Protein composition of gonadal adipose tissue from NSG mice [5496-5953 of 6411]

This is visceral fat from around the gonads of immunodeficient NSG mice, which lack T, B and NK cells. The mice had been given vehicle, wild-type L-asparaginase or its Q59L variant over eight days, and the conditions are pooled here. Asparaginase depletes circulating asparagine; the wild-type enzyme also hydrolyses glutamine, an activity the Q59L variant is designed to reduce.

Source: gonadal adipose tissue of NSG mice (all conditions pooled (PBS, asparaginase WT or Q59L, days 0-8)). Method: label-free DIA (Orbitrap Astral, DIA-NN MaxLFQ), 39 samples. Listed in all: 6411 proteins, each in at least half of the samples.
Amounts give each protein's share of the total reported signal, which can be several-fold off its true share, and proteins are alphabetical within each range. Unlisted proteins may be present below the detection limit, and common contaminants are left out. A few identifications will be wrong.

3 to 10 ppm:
Protein AATF (Aatf); ATP-binding cassette sub-family C member 9 (Abcc9); Lysosomal cobalamin transporter ABCD4 (Abcd4); Atypical chemokine receptor 1 (Ackr1); Activin receptor type-1-like (Acvrl1); Disintegrin and metalloproteinase domain-containing protein 23 (Adam23); ADAMTS-like 5 (Adamtsl5); Double-stranded RNA-specific adenosine deaminase (Adar); Probable inactive tRNA-specific adenosine deaminase-like protein 3 (Adat3); AarF domain-containing protein kinase 1 (Adck1); Actin filament-associated protein 1-like 2 (Afap1l2).
Arf-GAP with GTPase, ANK repeat and PH domain-containing protein 1 (Agap1); Protein argonaute-3 (Ago3); 1-acyl-sn-glycerol-3-phosphate acyltransferase epsilon (Agpat5); Activator of 90 kDa heat shock protein ATPase homolog 2 (Ahsa2); Allograft inflammatory factor 1-like (Aif1l); A-kinase anchor protein 4 (Akap4); RAC-gamma serine/threonine-protein kinase (Akt3); Dol-P-Man:Man(5)GlcNAc(2)-PP-Dol alpha-1,3-mannosyltransferase (Alg3); Angiomotin (Amot); Angiomotin-like protein 1 (Amotl1); Angiomotin-like protein 2 (Amotl2).
Ankyrin repeat domain-containing protein 27 (Ankrd27); Ankyrin repeat domain-containing protein 40 (Ankrd40); Ankyrin repeat domain-containing protein 49 (Ankrd49); AP-5 complex subunit beta-1 (Ap5b1); Amyloid-beta A4 precursor protein-binding family A member 1 (Apba1); Amyloid-beta A4 precursor protein-binding family A member 3 (Apba3); Amyloid beta precursor protein binding family B member 2 (Apbb2); Adenomatous polyposis coli protein (Apc); Apolipoprotein C-IV (Apoc4); Apolipoprotein L 6 (Apol6); Androgen receptor (Ar).
Rho GTPase-activating protein 10 (Arhgap10); Rho GTPase-activating protein 23 (Arhgap23); Rho GTPase-activating protein 24 (Arhgap24); Rho GTPase-activating protein 30 (Arhgap30); ArhGAP9 (Arhgap9); Rho guanine nucleotide exchange factor 10-like protein (Arhgef10l); Rho guanine nucleotide exchange factor 5 (Arhgef5); Protein ARK2N (Ark2n); ADP-ribosylation factor-like protein 6 (Arl6); Neutral ceramidase (Asah2); Autophagy-related protein 13 (Atg13).
Autophagy-related protein 2 homolog A (Atg2a); Atlastin-1 (Atl1); Calcium-transporting ATPase type 2C member 1 (Atp2c1); V-type proton ATPase 16 kDa proteolipid subunit c (Atp6v0c); Ataxin-1 (Atxn1); Ataxin-1-like (Atxn1l); Tyrosine-protein kinase receptor UFO (Axl); 5-azacytidine-induced protein 2 (Azi2); Beta-1,4-glucuronyltransferase 1 (B4gat1); BET1 homolog (Bet1); Bridging integrator 2 (Bin2).
Biogenesis of lysosome-related organelles complex 1 subunit 6 (Bloc1s6); BMS1 homolog, ribosome assembly protein (Yeast) (Bms1); BLOC-1-related complex subunit 7 (Borcs7); Tyrosine-protein kinase BTK (Btk); Calmodulin-regulated spectrin-associated protein 1 (Camsap1); Protein CASC3 (Casc3); E3 ubiquitin-protein ligase Hakai (Cbll1); Coiled-coil domain-containing protein 102A (Ccdc102a); Coiled-coil domain-containing protein 134 (Ccdc134); Coiled-coil domain-containing protein 69 (Ccdc69); Cyclin-L1 (Ccnl1).
Cyclin-dependent kinase 12 (Cdk12); Cyclin-dependent kinase 14 (Cdk14); CUGBP Elav-like family member 1 (Celf1); Cell growth regulator with EF hand domain protein 1 (Cgref1); Putative glutathione-specific gamma-glutamylcyclotransferase 2 (Chac2); H(+)/Cl(-) exchange transporter 3 (Clcn3); H(+)/Cl(-) exchange transporter 7 (Clcn7); CKLF-like MARVEL transmembrane domain-containing protein 4 (Cmtm4); CCR4-NOT transcription complex subunit 10 (Cnot10); CCR4-NOT transcription complex subunit 2 (Cnot2); Ciliary neurotrophic factor receptor subunit alpha (Cntfr).
Coronin-2A (Coro2a); Cytochrome c oxidase assembly protein COX20, mitochondrial (Cox20); Cytoplasmic polyadenylation element-binding protein 3 (Cpeb3); Probable carboxypeptidase X1 (Cpxm1); Cysteine-rich secretory protein LCCL domain-containing 2 (Crispld2); Dihydropyrimidinase-related protein 1 (Crmp1); Alpha-crystallin B chain (Cryab); Crystallin beta-gamma domain containing 1 (Crybg1); Beta/gamma crystallin domain-containing protein 3 (Crybg3); Cleavage stimulation factor subunit 2 tau variant (Cstf2t); Dipeptidyl peptidase 1 (Ctsc).
Pro-cathepsin H (Ctsh); Cytoplasmic tRNA 2-thiolation protein 2 (Ctu2); Pre-mRNA-splicing factor CWC22 homolog (Cwc22); Spliceosome-associated protein CWC27 homolog (Cwc27); Cysteine-rich and transmembrane domain-containing protein 1 (Cystm1); DDB1- and CUL4-associated factor 1 (Dcaf1); DDB1- and CUL4-associated factor 13 (Dcaf13); DCN1-like protein 2 (Dcun1d2); Discoidin domain-containing receptor 2 (Ddr2); Probable ATP-dependent RNA helicase DDX20 (Ddx20); Probable ATP-dependent RNA helicase DDX56 (Ddx56).
DENN domain-containing protein 2D (Dennd2d); DENN domain-containing protein 3 (Dennd3); Diacylglycerol kinase epsilon (Dgke); Putative ATP-dependent RNA helicase DHX57 (Dhx57); ATP-dependent RNA helicase DHX58 (Dhx58); ATP-dependent RNA helicase DHX8 (Dhx8); DnaJ homolog subfamily C member 30, mitochondrial (Dnajc30); Auxilin (Dnajc6); Dedicator of cytokinesis protein 8 (Dock8); Zinc finger protein ubi-d4 (Dpf2); Dual specificity protein phosphatase 22 (Dusp22).
Segment polarity protein dishevelled homolog DVL-1 (Dvl1); Decapping and exoribonuclease protein (Dxo); Cytoplasmic dynein 2 heavy chain 1 (Dync2h1); Protein ecdysoneless homolog (Ecd); Polycomb protein EED (Eed); EF-hand domain-containing protein D1 (Efhd1); Pikachurin (Egflam); EH domain-binding protein 1 (Ehbp1); Eukaryotic translation initiation factor 4E type 2 (Eif4e2); Engulfment and cell motility protein 3 (Elmo3); Elongin-A (Eloa).
Ectonucleotide pyrophosphatase/phosphodiesterase family member 1 (Enpp1); Ectonucleoside triphosphate diphosphohydrolase 6 (Entpd6); Ephrin type-A receptor 2 (Epha2); Laforin (Epm2a); GTPase Era, mitochondrial (Eral1); DNA repair endonuclease XPF (Ercc4); Transcriptional regulator ERG (Erg); Ergosterol biosynthetic protein 28 homolog (Erg28); Exosome complex component RRP40 (Exosc3); Exosome complex component MTR3 (Exosc6); Protein FAM151A (Fam151a).
Protein FAM171A2 (Fam171a2); Protein FAM210B, mitochondrial (Fam210b); Protein FAM76A (Fam76a); FERM, ARHGEF and pleckstrin domain-containing protein 2 (Farp2); Filamin-binding LIM protein 1 (Fblim1); F-box only protein 21 (Fbxo21); F-box/SPRY domain-containing protein 1 (Fbxo45); Low affinity immunoglobulin gamma Fc region receptor III (Fcgr3); Fc receptor like 2 (Fcrl2); FERRY endosomal RAB5 effector complex subunit 3 (Ferry3); Filamin-A-interacting protein 1 (Filip1).
Fibronectin type III domain-containing protein 1 (Fndc1); Fibronectin type III domain-containing protein 3B (Fndc3b); pre-rRNA 2'-O-ribose RNA methyltransferase FTSJ3 (Ftsj3); Polypeptide N-acetylgalactosaminyltransferase 4 (Galnt4); N-acetylgalactosaminyltransferase 7 (Galnt7); Gigaxonin (Gan); Glutamyl-tRNA(Gln) amidotransferase subunit B, mitochondrial (Gatb); Geranylgeranyl pyrophosphate synthase (Ggps1); Gap junction alpha-1 protein (Gja1); Glucocorticoid modulatory element-binding protein 2 (Gmeb2); Golgi SNAP receptor complex member 2 (Gosr2).
G patch domain-containing protein 8 (Gpatch8); Glypican-6 (Gpc6); Epididymal secretory glutathione peroxidase (Gpx5); Probable glutathione peroxidase 8 (Gpx8); Glutathione S-transferase Mu 6 (Gstm6); General transcription factor IIH subunit 2 (Gtf2h2); General transcription factor 3C polypeptide 2 (Gtf3c2); Translation factor Guf1, mitochondrial (Guf1); HCLS1-associated protein X-1 (Hax1); Histone deacetylase 4 (Hdac4); Histone deacetylase 7 (Hdac7).
HEAT repeat-containing protein 5A (Heatr5a); Protein Hook homolog 2 (Hook2); BLOC-2 complex member HPS5 (Hps5); BLOC-2 complex member HPS6 (Hps6); Histidine rich calcium binding protein (Hrc); Protein-S-isoprenylcysteine O-methyltransferase (Icmt); Interferon activated gene 207 (Ifi207); Interferon-induced protein with tetratricopeptide repeats 2 (Ifit2); Interferon-related developmental regulator 1 (Ifrd1); Type II inositol 3,4-bisphosphate 4-phosphatase (Inpp4b); Integrator complex subunit 10 (Ints10).
Integrator complex subunit 11 (Ints11); Integrator complex subunit 4 (Ints4); Integrator complex subunit 9 (Ints9); Importin-8 (Ipo8); IQ motif and SEC7 domain-containing protein 2 (Iqsec2); Interleukin-1 receptor-associated kinase 1 (Irak1); Interleukin-1 receptor-associated kinase 3 (Irak3); Insulin receptor substrate-3 (Irs3); Inositol-trisphosphate 3-kinase C (Itpkc); Histone acetyltransferase KAT7 (Kat7); Kelch repeat and BTB domain-containing protein 2 (Kbtbd2).
Vascular endothelial growth factor receptor 2 (Kdr); Uncharacterized protein KIAA1671 (Kiaa1671); Kinesin-like protein KIF16B (Kif16b); KRR1 small subunit processome component homolog (Krr1); Kinase suppressor of Ras 1 (Ksr1); RNA polymerase-associated protein LEO1 (Leo1); Leptin (Lep); Serine/threonine-protein kinase LMTK2 (Lmtk2); E3 ubiquitin-protein ligase listerin (Ltn1); LYR motif-containing protein 9 (Lyrm9); LysM and putative peptidoglycan-binding domain-containing protein 1 (Lysmd1).
Membrane-associated guanylate kinase, WW and PDZ domain-containing protein 1 (Magi1); Mitogen-activated protein kinase kinase kinase kinase 2 (Map4k2); Mitogen-activated protein kinase kinase kinase kinase 3 (Map4k3); Mitogen-activated protein kinase kinase kinase kinase 5 (Map4k5); Microtubule-associated protein 6 (Map6); E3 ubiquitin-protein ligase MARCHF6 (Marchf6); Guanine nucleotide exchange factor DBS (Mcf2l); NADP-dependent malic enzyme, mitochondrial (Me3); Mediator of RNA polymerase II transcription subunit 17 (Med17); Mediator of RNA polymerase II transcription subunit 30 (Med30); Mediator of RNA polymerase II transcription subunit 4 (Med4).
Myocyte-specific enhancer factor 2D (Mef2d); Hepatocyte growth factor receptor (Met); N(6)-adenosine-methyltransferase catalytic subunit METTL3 (Mettl3); E3 ubiquitin-protein ligase MGRN1 (Mgrn1); Calcium uptake protein 1, mitochondrial (Micu1); Calcium uptake protein 3, mitochondrial (Micu3); Mitotic deacetylase associated SANT domain protein (Mideas); Proliferation marker protein Ki-67 (Mki67); Vacuolar fusion protein MON1 homolog A (Mon1a); Large ribosomal subunit protein bL34m (Mrpl34); Large ribosomal subunit protein mL55 (Mrpl55).
Myocardin-related transcription factor A (Mrtfa); Peptide chain release factor 1-like, mitochondrial (Mtrf1l); Metaxin (Mtx3); Mitochondrial ubiquitin ligase activator of NFKB 1 (Mul1); Musculoskeletal embryonic nuclear protein 1 (Mustn1); Myc target protein 1 (Myct1); N-alpha-acetyltransferase 80 (Naa80); NGFI-A-binding protein 2 (Nab2); Nibrin (Nbn); F-box only protein 50 (Nccrp1); Neurochondrin (Ncdn).
Negative elongation factor A (Nelfa); NF-kappa-B inhibitor beta (Nfkbib); Neuroguidin (Ngdn); Neugrin (Ngrn); NHS-like protein 3 (Nhsl3); 60S ribosome subunit biogenesis protein NIP7 homolog (Nip7); Nitric oxide-associated protein 1 (Noa1); RNA-binding protein NOB1 (Nob1); Nucleolar complex protein 3 homolog (Noc3l); Polynucleotide 5'-hydroxyl-kinase NOL9 (Nol9); Nucleolar protein 9 (Nop9).
Neurogenic locus notch homolog protein 1 (Notch1); Atrial natriuretic peptide receptor 2 (Npr2); Neuronal cell adhesion molecule (Nrcam); Histone-lysine N-methyltransferase NSD3 (Nsd3); 5'-nucleotidase domain containing 2 (Nt5dc2); 5'-nucleotidase domain-containing protein 3 (Nt5dc3); Nucleoporin NUP42 (Nup42); Obscurin-like protein 1 (Obsl1); Outer dense fiber protein 2 (Odf2); Oxysterol-binding protein 2 (Osbp2); P2X purinoceptor 7 (P2rx7).
P2R1A-PPP2R2A-interacting phosphatase regulator 1 (Pabir1); Protein-arginine deiminase type-2 (Padi2); Partitioning defective 3 homolog B (Pard3b); Poly(A)-specific ribonuclease PARN (Parn); Poly(rC)-binding protein 3 (Pcbp3); PCI domain-containing protein 2 (Pcid2); ProSAAS (Pcsk1n); Protein RRP5 homolog (Pdcd11); Dual specificity calcium/calmodulin-dependent 3',5'-cyclic nucleotide phosphodiesterase 1B (Pde1b); cGMP-specific 3',5'-cyclic phosphodiesterase (Pde5a); Peptide deformylase, mitochondrial (Pdf).
Peroxisome biogenesis factor 2 (Pex2); Phosphatase and actin regulator (Phactr2); PHD finger protein 14 (Phf14); PH-interacting protein (Phip); Phosphorylase b kinase regulatory subunit alpha, skeletal muscle isoform (Phka1); Phosphatidylinositol glycan anchor biosynthesis, class G (Pigg); Membrane-associated phosphatidylinositol transfer protein 2 (Pitpnm2); Secretory phospholipase A2 receptor (Pla2r1); 1-phosphatidylinositol 4,5-bisphosphate phosphodiesterase delta-3 (Plcd3); PI-PLC X domain-containing protein 3 (Plcxd3); Phospholipase D1 (Pld1).
Pleckstrin homology domain-containing family A member 1 (Plekha1); Pleckstrin homology domain-containing family A member 7 (Plekha7); Perilipin-5 (Plin5); Pleiotropic regulator 1 (Plrg1); RNA-binding protein PNO1 (Pno1); Protein O-glucosyltransferase 2 (Poglut2); Pogo transposable element with ZNF domain (Pogz); DNA polymerase delta catalytic subunit (Pold1); DNA polymerase delta subunit 3 (Pold3); DNA-directed RNA polymerase I subunit RPA1 (Polr1a); DNA-directed RNA polymerase II subunit RPB11 (Polr2j).
Protein O-linked-mannose beta-1,2-N-acetylglucosaminyltransferase 1 (Pomgnt1); POU domain, class 2, transcription factor 1 (Pou2f1); Protein phosphatase 1L (Ppm1l); Serine/threonine-protein phosphatase 2A 56 kDa regulatory subunit gamma isoform (Ppp2r5c); Serine/threonine-protein phosphatase 2A 56 kDa regulatory subunit epsilon isoform (Ppp2r5e); Serine/threonine-protein phosphatase 6 regulatory subunit 2 (Ppp6r2); Proteoglycan 4 (Prg4); 5'-AMP-activated protein kinase subunit beta-2 (Prkab2); Protein arginine N-methyltransferase 9 (Prmt9); Pre-mRNA-splicing factor 38A (Prpf38a); Paired mesoderm homeobox protein 1 (Prrx1).
Protein prune homolog 2 (Prune2); Pentatricopeptide repeat-containing protein 2, mitochondrial (Ptcd2); Tyrosine-protein phosphatase non-receptor type 2 (Ptpn2); Receptor-type tyrosine-protein phosphatase beta (Ptprb); Periodic tryptophan protein 2 homolog (Pwp2); Uncharacterized protein KIAA0930 homolog (Q3UE31); Glutaredoxin-like protein C5orf63 homolog (Q9CWB7); Queuine tRNA-ribosyltransferase catalytic subunit 1 (Qtrt1); R3H and coiled-coil domain-containing protein 1 (R3hcc1); Rab11 family-interacting protein 1 (Rab11fip1); Ras-related protein Rab-28 (Rab28).
Ras-related protein Rab-38 (Rab38); Ras-related protein Rab-6B (Rab6b); RAS protein activator like 2 (Rasal2); RAS guanyl-releasing protein 2 (Rasgrp2); Ras association domain-containing protein 8 (Rassf8); RB1-inducible coiled-coil protein 1 (Rb1cc1); Putative ribosome-binding factor A, mitochondrial (Rbfa); Probable RNA-binding protein 19 (Rbm19); RNA-binding protein 4 (Rbm4); RNA 3'-terminal phosphate cyclase-like protein (Rcl1); RNA exonuclease 4 (Rexo4).
Replication factor C subunit 5 (Rfc5); Ral guanine nucleotide dissociation stimulator-like 3 (Rgl3); Regulator of G-protein signaling 19 (Rgs19); Rab-interacting lysosomal protein (Rilp); Ribosomal oxygenase 2 (Riox2); Ring finger protein 113A2 (Rnf113a2); E3 ubiquitin-protein ligase RNF170 (Rnf170); RNA polymerase II-associated protein 1 (Rpap1); Ribosomal protein eL22-like 1 (Rpl22l1); Ribosomal protein S6 kinase alpha-4 (Rps6ka4); Ribosomal RNA processing protein 1 homolog A (Rrp1).
Ribosome biogenesis regulatory protein homolog (Rrs1); Remodeling and spacing factor 1 (Rsf1); RUN and FYVE domain-containing protein 2 (Rufy2); Secretory carrier-associated membrane protein 5 (Scamp5); Scavenger receptor class F member 2 (Scarf2); Syndecan-4 (Sdc4); SEC14-like protein 4 (Sec14l4); Vesicle-trafficking protein SEC22a (Sec22a); Selenocysteine insertion sequence-binding protein 2-like (Secisbp2l); Selenoprotein H (Selenoh); Plasminogen activator inhibitor 2, macrophage (Serpinb2).
SEC14 domain and spectrin repeat-containing protein 1 (Sestd1); Histone-lysine N-methyltransferase SETD1A (Setd1a); SH2 domain-containing protein 3C (Sh2d3c); SH3 domain-binding protein 5-like (Sh3bp5l); Sharpin (Sharpin); Protein Shroom2 (Shroom2); Signal-induced proliferation-associated 1-like protein 2 (Sipa1l2); NAD-dependent protein deacetylase sirtuin-1 (Sirt1); Solute carrier family 23 member 2 (Slc23a2); Mitochondrial ornithine transporter 1 (Slc25a15); CMP-sialic acid transporter (Slc35a1).
Solute carrier family 37 (Glucose-6-phosphate transporter), member 4 (Slc37a4); Sodium/calcium exchanger 1 (Slc8a1); SRA stem-loop-interacting RNA-binding protein, mitochondrial (Slirp); Ribosome biogenesis protein SLX9 homolog (Slx9); SWI/SNF-related matrix-associated actin-dependent regulator of chromatin subfamily A-like protein 1 (Smarcal1); Sorting nexin-11 (Snx11); Sorting nexin-13 (Snx13); Transcription factor Sp3 (Sp3); SPATS2-like protein (Spats2l); Msx2-interacting protein (Spen); Spatacsin (Spg11).
Spindlin-1 (Spin1); Splicing regulatory glutamine/lysine-rich protein 1 (Srek1); Sushi repeat-containing protein SRPX2 (Srpx2); Single-stranded DNA-binding protein, mitochondrial (Ssbp1); Single-stranded DNA-binding protein 2 (Ssbp2); Sarcospan (Sspn); Serine/threonine-protein kinase 16 (Stk16); Stonin-1 (Ston1); STE20-related kinase adapter protein alpha (Strada); DNA repair protein SWI5 homolog (Swi5); TATA-box binding protein associated factor 4 (Taf4).
Transcription initiation factor TFIID subunit 6 (Taf6); Serine/threonine-protein kinase TAO2 (Taok2); Putative deoxyribonuclease TATDN3 (Tatdn3); TBC1 domain family member 2A (Tbc1d2); TBC domain-containing protein kinase-like protein (Tbck); Angiopoietin-1 receptor (Tek); Alpha-globin transcription factor CP2 (Tfcp2); TGF-beta receptor type-2 (Tgfbr2); T-cell-specific guanine nucleotide triphosphate-binding protein 2 (Tgtp2/Tgtp1); Tyrosine 3-monooxygenase (Th); Thrombospondin-3 (Thbs3).
Protein THEMIS2 (Themis2); Metalloproteinase inhibitor 3 (Timp3); Tight junction-associated protein 1 (Tjap1); Transmembrane protein 106A (Tmem106a); Transmembrane protein 119 (Tmem119); Complex I assembly factor TMEM126B, mitochondrial (Tmem126b); Transmembrane protein 168 (Tmem168); Transmembrane protein 176B (Tmem176b); Transmembrane protein 209 (Tmem209); Trimeric intracellular cation channel type B (Tmem38b); Mechanosensitive cation channel TMEM63A (Tmem63a).
Mechanosensitive cation channel TMEM63B (Tmem63b); Transmembrane and ubiquitin-like domain-containing protein 1 (Tmub1); Tumor necrosis factor alpha-induced protein 8 (Tnfaip8); Tumor necrosis factor alpha-induced protein 8-like protein 2 (Tnfaip8l2); TOX high mobility group box family member 4 (Tox4); Apoptosis-stimulating of p53 protein 2 (Tp53bp2); Trafficking kinesin-binding protein 1 (Trak1); Tripartite motif-containing protein 26 (Trim26); Tripartite motif-containing protein 30A (Trim30a); Triple functional domain protein (Trio); tRNA dimethylallyltransferase (Trit1).
Multifunctional methyltransferase subunit TRM112-like protein (Trmt112); tRNA (guanine(27)-N(2))-dimethyltransferase (Trmt1l); Transient receptor potential cation channel subfamily M member 7 (Trpm7); Elongation factor Ts, mitochondrial (Tsfm); Pre-rRNA-processing protein TSR1 homolog (Tsr1); Tetratricopeptide repeat domain 13 (Ttc13); Tetratricopeptide repeat protein 28 (Ttc28); Tetratricopeptide repeat protein 32 (Ttc32); Tubby-related protein 3 (Tulp3); NEDD8-conjugating enzyme UBE2F (Ube2f); E3 ubiquitin-protein ligase UBR3 (Ubr3).
RING finger protein unkempt homolog (Unk); Uroplakin-1b (Upk1b); Ubiquinol-cytochrome c reductase complex assembly factor 6 (Uqcc6); Up-regulator of cell proliferation (Urgcp); Ubiquitin carboxyl-terminal hydrolase 16 (Usp16); Ubiquitin carboxyl-terminal hydrolase 33 (Usp33); Ubiquitin carboxyl-terminal hydrolase 40 (Usp40); U3 small nucleolar RNA-associated protein 14 homolog A (Utp14a); U3 small nucleolar RNA-associated protein 15 homolog (Utp15); U3 small nucleolar RNA-associated protein 18 homolog (Utp18); U3 small nucleolar RNA-associated protein 6 homolog (Utp6).
Vang-like protein 1 (Vangl1); Protein virilizer homolog (Virma); Vacuole membrane protein 1 (Vmp1); Vacuolar protein sorting-associated protein 37B (Vps37b); Serine/threonine-protein kinase VRK2 (Vrk2); Wings apart-like protein homolog (Wapl); GATOR2 complex protein WDR24 (Wdr24); WD repeat-containing protein 3 (Wdr3); WD repeat-containing protein 5 (Wdr5); GATOR2 complex protein WDR59 (Wdr59); Integrator complex assembly factor WDR73 (Wdr73).
Wolframin (Wfs1); WAS/WASL-interacting protein family member 3 (Wipf3); Protein Wiz (Wiz); NEDD4-like E3 ubiquitin-protein ligase WWP2 (Wwp2); WW domain-containing transcription regulator protein 1 (Wwtr1); Xin actin-binding repeat-containing protein 1 (Xirp1); DNA repair protein complementing XP-C cells homolog (Xpc); Xaa-Pro aminopeptidase 2 (Xpnpep2); Protein YIPF6 (Yipf6); Splicing factor YJU2 (Yju2); 3'-5' RNA helicase YTHDC2 (Ythdc2).
Palmitoyltransferase ZDHHC17 (Zdhhc17); Protein zer-1 homolog (Zer1); Zinc finger FYVE domain-containing protein 21 (Zfyve21); Zinc finger FYVE domain-containing protein 26 (Zfyve26); Zinc finger protein 148 (Znf148); Zinc finger protein 185 (Znf185); Zinc finger protein 22 (Znf22).